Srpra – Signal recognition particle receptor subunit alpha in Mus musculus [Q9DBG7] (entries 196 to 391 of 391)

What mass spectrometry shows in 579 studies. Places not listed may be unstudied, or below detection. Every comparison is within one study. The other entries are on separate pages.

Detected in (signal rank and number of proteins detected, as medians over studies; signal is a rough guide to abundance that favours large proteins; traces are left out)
- thalamus	rank 3200 of 8800 (1 study)
- colon (Mus musculus with Citrobacter rodentium)	rank 2400 of 4700 (1 study)
- left ventricle	rank 2400 of 4900 (4 studies, 1900 to 3100)
- 3T3-L1 adipocytes	rank 1900 of 3000 (1 study)
- dentate gyrus	rank 2400 of 4700 (1 study)
- neuroblastoma tumor	rank 3200 of 8200 (2 studies, 2200 to 4200)
- gonadal white adipocytes	rank 3100 of 7600 (1 study)
- small intestine	rank 2700 of 6000 (2 studies, 2500 to 2900)
- preCFU-E bone marrow progenitors	rank 2300 of 4400 (1 study)
- epididymal white adipose tissue	rank 2400 of 4800 (3 studies, 2100 to 3900)
- saliva	rank 1800 of 2700 (1 study)
- hippocampal neurons	rank 3000 of 7300 (2 studies, 2200 to 3900)
- back skin	rank 2100 of 3600 (1 study)
- primary neurons	rank 3400 of 9200 (1 study)
- paw skin	rank 3000 of 6900 (2 studies, 2900 to 3000)
- cortex	rank 2900 of 6700 (1 study)
- lung neutrophils	rank 2300 of 4000 (2 studies, 2200 to 2300)
- thymus	rank 3200 of 7900 (2 studies, 2900 to 3500)
- rectus femoris muscle	rank 1900 of 2700 (1 study)
- intestine	rank 2800 of 6000 (4 studies, 1500 to 4000)
- kidney medullary cells	rank 2400 of 4200 (1 study)
- hippocampus	rank 2900 of 6500 (11 studies, middle half 2800 to 3600)
- forepaw	rank 2200 of 3500 (1 study)
- pancreatic cancer organoids	rank 2600 of 5100 (1 study)
- thoracic aorta	rank 3300 of 7900 (1 study)
- round spermatids	rank 2900 of 6100 (2 studies, 2300 to 3500)
- marginal zone B cells	rank 2600 of 4900 (1 study)
- splenic marginal zone B cells	rank 2600 of 4900 (1 study)
- AML cells	rank 2800 of 5600 (1 study)
- Hepa 1-6 cells	rank 3300 of 7800 (1 study)
- kidney glomerulus	rank 3600 of 8800 (1 study)
- astrocytes	rank 3100 of 6800 (2 studies, 2300 to 3900)
- naive CD8+ T cells	rank 2600 of 4700 (2 studies, 2600 to 2700)
- forearm bone	rank 3100 of 6400 (1 study)
- circle of Willis	rank 2500 of 4000 (1 study)
- lens	rank 2200 of 3200 (1 study)
- reprogrammed hepatocytes	rank 2400 of 3800 (1 study)
- brown adipose tissue	rank 3100 of 6000 (5 studies, 1200 to 3800)
- peritoneal exudate cells	rank 2800 of 4700 (1 study)
- neocortex	rank 2900 of 5100 (1 study)
- peritoneal mast cells	rank 2800 of 4700 (1 study)
- neural retina	rank 3200 of 6200 (2 studies, 2800 to 3600)
- brain	rank 3300 of 6400 (20 studies, middle half 2600 to 3700)
- large intestine	rank 3500 of 7300 (1 study)
- microglia	rank 3200 of 6100 (6 studies, 1100 to 4400)
- muscle stem cells	rank 3200 of 5900 (2 studies, 3000 to 3300)
- sciatic nerve	rank 3500 of 7000 (3 studies, 3400 to 3500)
- forebrain excitatory neurons	rank 2900 of 4700 (1 study)
- adipose tissue	rank 3400 of 6500 (1 study)
- gastruloids	rank 3000 of 5000 (1 study)
- pelvis	rank 3400 of 6100 (1 study)
- femur	rank 3500 of 6200 (1 study)
- cultured hippocampal neurons	rank 2900 of 4400 (1 study)
- hypothalamus	rank 3500 of 6300 (3 studies, 3500 to 3700)
- nucleus pulposus	rank 2900 of 4300 (1 study)
- aorta	rank 3100 of 4600 (2 studies, 2900 to 3200)
- cerebellum	rank 3700 of 6700 (4 studies, 2700 to 4800)
- bone marrow inflammatory monocytes	rank 3700 of 6700 (1 study)
- gonadal adipose tissue	rank 3600 of 6400 (1 study)
- spinal cord stem cell cultures	rank 3200 of 4900 (1 study)
- subcutaneous white adipose tissue	rank 3900 of 7100 (2 studies, 3600 to 4300)
- retina	rank 3600 of 5900 (6 studies, 2200 to 4800)
- blood myeloid cells	rank 3600 of 6000 (1 study)
- prefrontal cortex	rank 3700 of 6200 (3 studies, 3500 to 4000)

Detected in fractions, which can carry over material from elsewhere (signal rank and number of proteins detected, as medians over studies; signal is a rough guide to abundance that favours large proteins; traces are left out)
- skeletal muscle, integral membranes	rank 210 of 1100 (1 study)
- spleen, integral membranes	rank 340 of 2200 (1 study)
- lung, integral membranes	rank 360 of 2200 (1 study)
- J774 macrophages, light membranes	rank 470 of 3100 (1 study)
- intestine, integral membranes	rank 410 of 1900 (1 study)
- small intestinal epithelial cells, membranes	rank 900 of 6400 (1 study)
- primary hepatocytes, insoluble fraction	rank 560 of 2200 (1 study)
- T-cell blasts, exosomes	rank 700 of 3100 (1 study)
- gastrocnemius muscle, soluble fraction	rank 840 of 4300 (1 study)
- primary myoblasts, cytoplasm	rank 910 of 3800 (1 study)
- liver, mitochondria	rank 770 of 2700 (1 study)
- liver, cytoplasm	rank 1200 of 6600 (1 study)
- GT1-7 cells, light organelle pellet	rank 880 of 3500 (1 study)
- brown adipose tissue, mitochondria	rank 980 of 4300 (1 study)
- pluripotent stem cells, chromatin	rank 1100 of 5600 (1 study)
- E0771 LM2 cells, plasma membrane	rank 890 of 3300 (1 study)
- heart, membranes	rank 1200 of 4900 (1 study)
- bone marrow, membranes	rank 1600 of 8500 (1 study)
- mesothelial cells, membranes	rank 1300 of 6000 (1 study)
- heart left ventricle, soluble fraction	rank 1300 of 5500 (1 study)
- embryonic fibroblasts, membranes	rank 1100 of 3700 (1 study)
- C2C12 cells, cytoplasm	rank 1500 of 6900 (1 study)
- pancreas, soluble fraction	rank 1100 of 4000 (1 study)
- stem cells, chromatin	rank 1300 of 4300 (1 study)
- hippocampus, synaptosomes	rank 1400 of 4800 (1 study)
- embryonic stem cells, chromatin	rank 1800 of 7900 (1 study)
- cerebral cortex, synaptosomes	rank 1400 of 4800 (1 study)
- embryonic stem cells, nucleus	rank 1800 of 6700 (1 study)
- liver, nuclear extract	rank 1800 of 6500 (1 study)
- brain microvessels, microvascular fragments	rank 2700 of 9100 (1 study)

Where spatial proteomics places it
- endoplasmic reticulum	cortical neurons, primary neurons, kidney, liver, tibialis anterior muscle
- endoplasmic reticulum and golgi apparatus	E14TG2a cells

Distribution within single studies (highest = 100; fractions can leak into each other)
- podocytes 100, glomerular endothelial cells 49, mesangial cells 35
- liver 100, kidney 35, brain 24
- intestinal crypt (Paneth cell-enriched) 100, intestinal villus 16, intestinal smooth muscle 11
- blastocyst 100, morula 41, 8-cell embryo 39, MII oocytes 36, down to late 2-cell embryo 32
- BV-2 cells 100, cultured microglia 39, microglia 16
- liver 100, kidney 45, brain 30
- stomach 100, liver 98, lung 83, small intestine 68, down to heart 30
- dorsal root ganglion 100, paw skin 58, sciatic nerve 47, dorsal spinal cord 29
- fractions of neural stem cells: nucleus 100, whole 33, cytosol 14
- fractions of 4T1 cells: motile vesicles 100, large extracellular vesicles 99, blebbisomes 79, 2800 g pellet 47, down to small extracellular vesicles 40

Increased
- LPS + IL-4 stimulation vs naive [primary B cells from mouse lymph nodes, activated in culture]: 3.3-fold (n=3)
- activated vs naive [primary B cells from mouse lymph nodes]: 2.7-fold (n=3)
- LPS and IL-4 (24 h) vs naive [CD19+ B cells sorted from lymph nodes of adult C57BL/6 mice]: 2.7-fold (n=3)
- TLR9 ligand added vs none, in wild-type B cells stimulated with anti-IgM and anti-CD40 [splenic CD23+ B cells from mice, purified and stimulated in vitro]: 1.4-fold (n=4)
- TLR9 ligand added vs none, in Rock1 knockout B cells stimulated with anti-IgM and anti-CD40 [splenic CD23+ B cells from mice, purified and stimulated in vitro]: 1.4-fold (n=4)
- anti-CD40 (40 h) vs naive [B cells purified from lymph nodes of adult C57BL/6 mice]: 1.6-fold (n=3)
- anti-CD40 + IL-4 (40 h) vs naive [B cells purified from lymph nodes of adult C57BL/6 mice]: 2.9-fold (n=3)
- anti-IgM (40 h) vs naive [B cells purified from lymph nodes of adult C57BL/6 mice]: 2.9-fold (n=3)
- anti-IgM + anti-CD40 (40 h) vs naive [B cells purified from lymph nodes of adult C57BL/6 mice]: 3.2-fold (n=3); this study has 2 more such comparisons
- blastocyst vs full-grown oocyte [blastocysts from C57BL/6J female x PWK/PhJ male mice, cultured in vitro from 8-cell embryos vs full-grown oocytes of C57BL/6J female mice]: 3.2-fold (n=2)
- diet-induced obesity (high-fat diet) vs normal chow control [brown adipose tissue of adult male C57BL/6J mice]: 1.6-fold (n=6)
- CD3/CD28 activation for 24 h vs non-stimulated, empty vector [primary CD4+ T cells from mice transduced with an empty vector]: 1.9-fold (n=4)
- CD3/CD28 activation for 48 h vs non-stimulated, empty vector [primary CD4+ T cells from mice transduced with an empty vector]: 2.1-fold (n=4)
- CD3/CD28 stimulation for 48 h vs not stimulated, Foxk1 knockout [CD8+ T cells from wild-type mice]: 2.4-fold (n=4)
- wild-type C. rodentium-attached cells (6 dpi) vs uninfected [EpCAM+ colonic epithelial cells sorted from distal colon of C57BL/6 mice]: 1.5-fold (n=3)
- CRM12 C. rodentium-attached cells (6 dpi) vs uninfected [EpCAM+ colonic epithelial cells sorted from distal colon of C57BL/6 mice]: 1.6-fold (n=3)
- CYLD-deficient vs wild-type, day 3 of reprogramming [mouse embryonic fibroblasts and early iPSC colonies during reprogramming with Yamanaka factors]: 1.6-fold (n=3)
- serum/LIF steady state vs 2iL ground state [mouse E14Tg2a embryonic stem cells]: 1.6-fold (n=3)
- Bud23 knockout (Mck-Cre) vs Cre-negative littermate control [hearts of 26-day-old Bud23 fl/fl mice]: quantified only in Bud23 knockout (n=3)
- cardiac-specific Cox10 knockout vs wild type [heart of young mice]: 1.3-fold (n=5)
- LPS (24 h) vs untreated, in wild type cells [immortalized adult-derived mouse microglial (IMG) cells]: 1.6-fold (n=3)
- LPS (12 h) vs untreated [immortalised bone marrow-derived macrophages (iBMDM) from mice, control sgRNA]: 1.6-fold (n=4)
- wild-type Citrobacter rodentium infection vs uninfected [intestinal epithelial cells isolated from the colon of mice]: 1.4-fold (n=2)
- unilateral ureteral obstruction vs sham operation [kidney of adult mice]: 1.8-fold (n=5)
- HPRT1 DsiRNA lipid nanoparticles vs no lipid nanoparticles, LDLR knockout [liver of mice]: 1.5-fold (n=3)
- hepatocyte Tsc1 knockout with RagA GTP vs wild type [livers of adult female mice after 24 h fasting]: 1.3-fold (n=4)
- bleomycin vs saline, in Vcan heterozygous mice [lung tissue of mice]: 1.6-fold (n=3)
- 24 h activation with anti-CD3/CD28 vs resting, young mice [naive CD4+ T cells purified from spleens of mice]: 2.8-fold (n=3)
- E15.5 vs E14 [neocortex lysate of CD-1 mice]: 2.3-fold (n=3)
- valinomycin vs vehicle [mouse NIH-3T3 fibroblasts]: 1.8-fold (n=3)
- LPS vs untreated, in ROSA control knockout cells [RAW264.7-Dox-Cas9 mouse macrophage cells with Cas9 induced by doxycycline]: 1.6-fold (n=3)
- Ube2h conditional knockout (Vav1-Cre) vs wild type [sorted blood reticulocytes of mice]: 1.8-fold (n=3)
- Maea conditional knockout (Vav1-Cre) vs wild type [sorted blood reticulocytes of mice]: 2.1-fold (n=2)
- round spermatids vs late diplotene spermatocytes [sorted male germ cells from mouse testis]: 1.7-fold (n=3)
- IL-1β and IL-23 (psoriatic) vs IL-7 alone (homeostatic) [in vitro-expanded IL-17-producing γδ T cells from mouse lymph nodes]: 1.5-fold (n=12)

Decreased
- trametinib plus nintedanib (3 days) vs untreated [secreted proteins in concentrated culture supernatant of mouse 9091 pancreatic cancer cells]: quantified only in 9091 control (n=3)
- quizartinib (24 h) vs untreated [mouse Ba/F3 cells expressing FLT3-ITD with the insertion in the juxtamembrane domain]: 1.5-fold (n=4)
- quizartinib (24 h) vs untreated [mouse Ba/F3 cells expressing FLT3-ITD with the insertion in the tyrosine kinase domain]: 1.5-fold (n=4)
- day 3 vs day 0 of reprogramming, wild-type [mouse embryonic fibroblasts and early iPSC colonies during reprogramming with Yamanaka factors]: 1.9-fold (n=3)
- day 3 vs day 0 of reprogramming, CYLD-deficient [mouse embryonic fibroblasts and early iPSC colonies during reprogramming with Yamanaka factors]: 1.7-fold (n=3)
- 48 h vs 0 h [mouse embryonic stem cell-derived gastruloids]: 1.7-fold (n=3)
- 72 h vs 0 h [mouse embryonic stem cell-derived gastruloids]: 1.9-fold (n=3)
- 96 h vs 0 h [mouse embryonic stem cell-derived gastruloids]: 2.5-fold (n=3)
- 120 h vs 0 h [mouse embryonic stem cell-derived gastruloids]: 2.4-fold (n=3)
- postnatal day 1 vs embryonic day 15.5, wild type [whole lenses of postnatal day 1 C57BL/6J mice vs whole lenses of embryonic day 15.5 C57BL/6J mice]: 1.4-fold (n=3)
- IgE and IL-4 vs untreated [cultured primary mouse mast cells]: 1.6-fold (n=4)
- tirapazamine-resistant subline (kept in 5 µM tirapazamine) vs parental line [mouse MH22a hepatoma cells]: 1.5-fold (n=3)
- 4F mini-oocytes (day 21) vs in vivo fully grown oocytes [oocyte-like cells (mini-oocytes) induced in culture from mouse embryonic stem cells vs fully grown oocytes collected from ovaries of mice]: 1.8-fold (n=3)
- 8F mini-oocytes (day 21) vs in vivo fully grown oocytes [oocyte-like cells (mini-oocytes) induced in culture from mouse embryonic stem cells vs fully grown oocytes collected from ovaries of mice]: 2-fold (n=3)
- E17 vs E15.5 [polysome fraction from neocortex of CD-1 mice]: 2.1-fold (n=3)
- valinomycin with oleic acid vs valinomycin alone [mouse NIH-3T3 fibroblasts]: quantified only in Valinomycin (n=3)
- cycloheximide vs control [mouse NIH/3T3 fibroblasts]: 2.2-fold (n=4)
- early pachytene vs zygotene spermatocytes [sorted male germ cells from mouse testis]: 1.6-fold (n=3)
- Mov10l1 conditional knockout vs littermate control [testes of adult mice]: 1.6-fold (n=5)

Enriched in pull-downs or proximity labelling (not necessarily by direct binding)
- FZD4-BioID pull-down vs GFP-BioID pull-down [streptavidin pull-downs of V5-FZD4-BioID from mouse bEnd.3 brain endothelial cells vs streptavidin pull-downs of GFP-BioID from mouse bEnd.3 brain endothelial cells]: 2.7-fold (n=2)
- TurboID-expressing cells vs untransduced cells, both with biotin and PBS [streptavidin pull-downs of biotinylated proteins from BV-2 mouse microglia expressing TurboID alone vs streptavidin pull-downs of biotinylated proteins from untransduced BV-2 mouse microglia]: quantified only in TurboID PBS (n=3)
- GRIA2 BioID pull-down vs luciferase BioID control [BioID streptavidin pull-downs from cultured mouse cortical neurons]: 2.1-fold (n=3)
- neurofascin-155-TurboID proximity labelling vs no-TurboID control [streptavidin pull-downs from sternocleidomastoid muscle of biotin-injected mice]: quantified only in Nfasc-TurboID (n=2)
- Anxa1-Cre APEX2 pull-down vs Cre-negative control, Lrrk2 G2019S vehicle [streptavidin pull-downs of APEX2-biotinylated proteins from the substantia nigra pars compacta of adult mice with Anxa1-Cre-targeted dopamine neurons]: quantified only in G2019S vehicle (n=3)

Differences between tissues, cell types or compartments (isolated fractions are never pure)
- MoVes vs small EVs [extracellular vesicles from mouse 4T1 breast cancer cells]: 2.8-fold higher (n=3)
- pericentric heterochromatin vs whole nuclei, brain [Mus musculus brain]: 21-fold higher (n=3)
- brain capillary fraction vs whole brain lysate [Mus musculus]: 1.9-fold higher (n=4)
- isolated brain endothelial cells vs full brain tissue [Mus musculus]: 2.4-fold higher (n=4)
- cTECs vs mTECs [Mus musculus]: 1.3-fold lower (n=3)
- dorsal spinal cord vs dorsal root ganglia [Mus musculus]: 3.3-fold lower (n=6)
- BFP-positive vs reporter-negative cells [FACS-sorted cells from mouse embryonic stem cell-derived gastruloids]: 1.7-fold higher (n=3)
- RFP-positive vs reporter-negative cells [FACS-sorted cells from mouse embryonic stem cell-derived gastruloids]: 1.6-fold higher (n=3)
- crypt region (Paneth cell-enriched) vs villi [laser-capture microdissected regions of mouse small intestine]: 6-fold higher (n=3)
- crypt region (Paneth cell-enriched) vs smooth muscle [laser-capture microdissected regions of mouse small intestine]: 8.9-fold higher (n=3)
- kidney vs brain [Mus musculus]: 1.4-fold higher (n=2)
- kidney vs brain [Mus musculus]: 1.5-fold higher (n=2)
- kidney vs liver, ZT4 [Mus musculus nuclear extract]: 3.5-fold lower (n=3)
- kidney vs liver, ZT7 [Mus musculus nuclear extract]: 4.5-fold lower (n=3)
- liver vs brain [Mus musculus]: 4.1-fold higher (n=2)
- liver vs brain [Mus musculus]: 3.3-fold higher (n=2)
- lung vs liver, ZT7 [Mus musculus nuclear extract]: 3.2-fold lower (n=3)
- nucleus vs whole cell input [mouse neural stem cells]: 3.1-fold higher (n=4)
- nucleus vs cytosol [mouse neural stem cells]: 7.3-fold higher (n=4)
- podocytes vs endothelial cells [Mus musculus]: 2-fold higher (n=5)
- exosomes vs parental cell lysate [Mus musculus T-cell blasts]: 4.8-fold higher (n=3)
- thymus vs spleen [Mus musculus]: 1.6-fold lower (n=3)

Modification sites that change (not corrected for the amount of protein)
- S184 phosphorylation (Q9DBG7): human ULK1 re-expression vs vector control, both starved in HBSS [ULK1/ULK2 double knockout mouse embryonic fibroblasts]: 5.7-fold higher (n=5)
- S295 phosphorylation (Q9DBG7): JAK2 V617F vs wild-type JAK2, both untreated [mouse Ba/F3 pro-B cells expressing JAK2]: 9.7-fold higher (n=4)
- S295 phosphorylation (Q9DBG7): EPO vs untreated, wild-type JAK2 [mouse Ba/F3 pro-B cells expressing JAK2]: 7.8-fold higher (n=4)
- S295 phosphorylation (Q9DBG7): ruxolitinib and EPO vs EPO alone, wild-type JAK2 [mouse Ba/F3 pro-B cells expressing JAK2]: 4.6-fold lower (n=4)
- S296 phosphorylation (Q9DBG7): JAK2 V617F vs wild-type JAK2, both untreated [mouse Ba/F3 pro-B cells expressing JAK2]: 4.5-fold higher (n=4)
- S296 phosphorylation (Q9DBG7): EPO vs untreated, wild-type JAK2 [mouse Ba/F3 pro-B cells expressing JAK2]: 5.4-fold higher (n=4)
- S296 phosphorylation (Q9DBG7): ruxolitinib and EPO vs EPO alone, wild-type JAK2 [mouse Ba/F3 pro-B cells expressing JAK2]: 2.5-fold lower (n=4)
- S296 phosphorylation (Q9DBG7): HBSS starvation (1 h) vs fed DMEM, in ULK1-re-expressing cells [ULK1/ULK2 double knockout mouse embryonic fibroblasts]: 1.8-fold higher (n=5)
- S46 phosphorylation (Q9DBG7): human ULK1 re-expression vs vector control, both starved in HBSS [ULK1/ULK2 double knockout mouse embryonic fibroblasts]: 22-fold higher (n=5)